# NPTN – Neuroplastin in Bos taurus [A0A3Q1LL79]

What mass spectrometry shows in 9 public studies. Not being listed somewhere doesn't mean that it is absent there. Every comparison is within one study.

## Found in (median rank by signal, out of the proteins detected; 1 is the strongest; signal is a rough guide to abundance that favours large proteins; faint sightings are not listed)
arcuate nucleus: rank 530 of 4300 (1 study)
cerebral cortex: rank 380 of 1200 (1 study)
peripheral blood lymphocytes: rank 520 of 1900 (1 study)
myoblasts: rank 900 of 4800 (1 study)
cumulus cells: rank 620 of 2100 (1 study)
sperm: rank 1300 of 2500 (1 study)
rumen epithelium: rank 2000 of 3000 (1 study)
kidney: rank 2900 of 5200 (1 study)

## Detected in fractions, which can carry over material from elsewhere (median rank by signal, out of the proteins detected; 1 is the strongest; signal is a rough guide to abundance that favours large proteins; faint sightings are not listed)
rod outer segments, membranes: rank 88 of 2900 (1 study)